**Negative-ion lipid profile of sciatic nerve from lean db/m control mice**

Sciatic nerves were taken from db/m mice, the lean heterozygous controls for the db/db model of type 2 diabetes, and their lipids were measured by reversed-phase LC-MS in negative ion mode. Peripheral nerve is rich in Schwann-cell myelin, a membrane high in ethanolamine plasmalogens and very-long-chain lipids.

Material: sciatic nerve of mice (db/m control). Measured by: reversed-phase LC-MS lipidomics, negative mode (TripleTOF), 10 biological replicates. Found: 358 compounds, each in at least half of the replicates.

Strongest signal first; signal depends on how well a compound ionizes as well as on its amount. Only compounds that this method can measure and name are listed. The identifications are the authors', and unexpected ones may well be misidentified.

PE P-36:2; PE P-36:1; PE P-34:1; PS 36:2; PC 42:1; PE 36:2; FA 18:1; PS 36:1; PE P-36:3; FA 24:0; PS 38:4; CL 74:3; PE P-38:5; LPE 18:1; PC 40:1; PE 36:1; PE 34:1; PC 36:1.
PE 42:1; FA 18:2; PE P-34:2; PE P-40:6; Arachidonic acid; PE P-38:4; PE 38:6; PE 36:3; PI 38:4; PC 32:1; FA 22:0; PI 38:3; PE 38:4; PE 40:6; PE P-40:5; PE 40:1; PE P-38:6; PS 35:1.
PC 30:0; PE 38:5; CL 82:1; PS 38:3; PC 41:1; PE P-38:1; PC 38:1; PS 40:5; FA 20:0; PC 42:2; PC 34:2; FA 24:1; PC 36:2; PC 32:2; PE 40:8; PC 34:0; PE 44:11; PE 34:3.
PC 40:8; PS 40:2; PE P-40:4; PE P-36:4; PC 40:9; PC 32:0; PE 42:2; PE 38:1; PE 34:2; PC 38:6; PS 40:6; CL 74:5; PC 44:1; PA 36:1; CL 70:5; PI 34:1; PE 40:7; PE P-40:1.
MGDG 37:4; PC 40:2; PC 38:7; PS 42:2 or PC 38:3; PE 36:5; PE P-32:1; PC 43:1; PS 40:1; PE P-38:3; PS 38:1; PE 40:2; CL 74:9; PS 34:1; PE 41:1; PC 36:4; PS 34:0; PI 36:2; PI 36:1.
PE 44:1; PE 40:5; PS 38:2; PE 38:2; PE P-38:2; PC 38:4; PC 39:1; PC 35:1; FA 20:1; PE P-40:2; PE 42:9; PE 38:3; PA 35:1; PS 38:5; PS 36:3; PC 34:3; PE 34:0; PE 32:1.
LPE 16:0; PC 33:1; PE P-36:5; PC 38:5; PS 42:4; PE P-42:4; PC 36:3; PE P-34:3; PG 34:0; PI 36:4; PC 36:5; PE 43:1; PE 42:10; LPE 18:0; PC 44:2; FA 22:1; PG 36:2; PA 34:1.
PI 34:2; PC 39:7; PS 40:4; PA 38:4; PI 38:5; PE 35:2; PS 40:7; PE 35:1; CL 78:3; PC 42:3; FA 20:2; PC 38:2; PS 44:10; PE P-40:3; PI 38:6; PE 39:7; PC 37:6; PE 40:4.
PE P-42:5; PE P-33:1; PC 44:3; PC 40:6; PA 34:2; PA 42:1; PC 44:4; PC 33:2; PA 36:2; PE P-42:6; PG 34:1; PE 44:2; LPE 22:6; PA 38:3; PI 40:6; PC 31:0; PI 40:5; PI 36:3.
PG 38:4; PE 33:2; PI 40:4; PE 38:7; LPE 20:4; PS 44:12; PC 40:7; PC 40:5; PS 42:8; PA 38:2; CL 70:1; PS 42:7; FA 24:2; PE 44:4; PS 44:11; LPE 18:2; PA 34:0; PC 30:1.
PS 34:2; PE P-34:0; PC 37:1; PE 44:12; PA 36:3; PA 40:6; PA 40:5; CL 78:13; PE 44:3; PE 42:11; PA 36:4; PC 36:0; PC 28:0; LPE 22:4; PE 42:7; PC 33:0; PC 35:0; PE 37:5.
PC 42:10; PC 37:2; PE 39:1; LPE 22:5; PE 37:6; PI 37:4; PS 46:10 or PC 42:11; PE 32:2; PA 32:1; PC 43:2; LPE 16:1; PE 35:4; PE P-42:1; PG 38:5; PA 38:1; PE 42:8; PE 40:3; PC 42:9.
PI 39:4; PE 44:10; PC 42:4; PE P-32:0; PE 31:1; PG 38:6; CL 72:3; LPE 20:1; PG 36:4; PE 37:4; PC 40:4; PS 35:2; PE 42:4; LPE 22:1; CL 72:5; PC 35:2; PG 36:3; PE 33:1.
MGDG 26:0; PS 36:4; PC 40:3; PE 37:1; PC 34:1; PE 40:10; PA 38:6; PS 38:6; PC 35:4; PG 44:12; PG 40:7; PC 32:3; PC 39:6; PC 46:1; PS 41:6; PA 42:2; PG 38:3; FA 22:3.
LPE 24:0; PC 44:5; PE 40:9; PG 33:0; CL 72:1; PC 46:4; FA 22:2; PE 30:0; PS 37:4; PE 39:6; LPE 17:0; LPE 24:1; PC 37:4; PI 40:7; CerP 34:1; PC 46:5; PC 46:2; PA 44:1.
LPE 24:4; PG 40:8; PA 33:0; PG 32:0; PE 34:4; PC 35:3; PC 41:6; LPE 20:0; LPE 20:3; LPE 22:0; PE 37:2; LPE 17:1; PC 46:6; PG 34:2; PC 39:5; PC 42:6; PE 36:6; CL 76:3.
PC 42:5; LPE 19:0; CL 70:7; PE 32:0; PC 44:12; LPE 20:2; PE P-30:0; FA 24:3; PC 44:11; PC 37:3; CL 68:1; PS 44:4; PG 44:11; PC 42:7; PS 42:9; PE 35:0; PG 40:6; PA 39:6.
PI 35:2; PE 39:4; PC 42:8; PC 45:4; PS 42:10; PG 42:10; PA 40:2; LPE 14:0; PS 46:6; PS 34:3; PC 39:4; PS 32:1; PE 33:0; PC 48:6; PS 42:1; PS 40:8; PG 44:10; CL 80:13.
PG 36:5; PG 42:8; PG 32:1; CL 72:6; PG 34:3; PG 42:9; PE 43:4; CL 72:7; CL 72:8; CerP 34:2; PG 38:7; CL 72:4; PG 30:0; PC 20:0; CL 74:7; PS 36:5; CL 76:8; LPE 20:5.
PI 42:10; PG 42:11; PC 44:10; PE 36:4; PG 40:9; PE 36:0; CL 74:8; CL 76:12; CL 70:4; CL 76:11; CL 76:9; CL 76:10; PA 44:12; PC 24:6; PS 42:11; CL 78:12.

Ethanolamine plasmalogens (PE P-36:2, PE P-36:1, PE P-34:1) lead the phospholipids, followed by PS 36:2. This composition fits a myelin-rich tissue.